# Arabidopsis thaliana FIGL1 (ATPase family AAA domain-containing protein FIGL1)

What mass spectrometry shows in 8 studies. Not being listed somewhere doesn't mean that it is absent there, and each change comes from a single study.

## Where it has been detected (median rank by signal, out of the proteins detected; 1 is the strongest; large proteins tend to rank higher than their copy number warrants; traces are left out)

- seedling | rank 1400 of 4700 (5 studies, 1000 to 2400)
- seed | rank 2200 of 7800 (1 study)
- mature pollen | rank 2100 of 3700 (1 study)

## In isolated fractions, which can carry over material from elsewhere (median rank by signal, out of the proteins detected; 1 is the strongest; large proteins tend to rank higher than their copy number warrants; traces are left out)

- seed, monosomes | rank 500 of 6300 (1 study)
- seed, polysomes | rank 1500 of 5300 (1 study)

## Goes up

- lon1-1 mutant vs wild type Col-0 — 8-day-old dark-grown seedlings of Arabidopsis thaliana — 1.6× (n=3)